# Bacteroides thetaiotaomicron Beta-ureidopropionase (BT_0875)

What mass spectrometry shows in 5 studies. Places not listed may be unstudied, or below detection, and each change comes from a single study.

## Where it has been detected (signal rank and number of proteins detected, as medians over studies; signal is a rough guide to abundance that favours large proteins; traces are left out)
• cultured cells (Bacteroides thetaiotaomicron with Agathobacter rectalis)  #380 of 2000 (1 study)
• cultured cells  #550 of 1900 (4 studies, 350 to 770)

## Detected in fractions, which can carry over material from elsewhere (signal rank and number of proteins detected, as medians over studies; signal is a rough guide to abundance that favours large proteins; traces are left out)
• cultured cells, membranes  #180 of 3200 (1 study)